NCU08578 Oxysterol binding protein in Neurospora crassa

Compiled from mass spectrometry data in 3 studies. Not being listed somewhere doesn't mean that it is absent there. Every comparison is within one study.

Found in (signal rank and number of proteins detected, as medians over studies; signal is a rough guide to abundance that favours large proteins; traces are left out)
mycelium — #530 of 3600 (1 study)
cultured cells — #710 of 3200 (2 studies, 460 to 960)
conidia — #940 of 3600 (1 study)